== Fecal short-chain fatty acids in healthy stool donors compared with recurrent Clostridioides difficile patients before transplantation ==

Stool from healthy people who donated it for fecal microbiota transplantation was compared with stool from patients with recurrent Clostridioides difficile infection, collected before they received the transplant. Short-chain fatty acids, which gut bacteria produce by fermentation, were measured by gas chromatography–mass spectrometry.

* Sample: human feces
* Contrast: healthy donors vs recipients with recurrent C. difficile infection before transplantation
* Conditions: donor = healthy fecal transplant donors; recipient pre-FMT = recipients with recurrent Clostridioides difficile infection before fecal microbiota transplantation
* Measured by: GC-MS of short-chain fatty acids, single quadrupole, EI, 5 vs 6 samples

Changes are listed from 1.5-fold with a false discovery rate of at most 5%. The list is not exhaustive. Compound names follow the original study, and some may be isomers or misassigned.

Of 8 compounds tested, 1 was higher and none lower in “donor” than in “recipient pre-FMT”.

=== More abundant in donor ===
Valeric acid: 2.3x, 5/5 agree.

Valeric acid is higher in donor stool than in patient stool, consistent with the loss of valerate-producing anaerobes in patients with recurrent infection. The patients have typically been through repeated antibiotic courses, so the difference reflects both infection and treatment history, and the donors and patients are different people.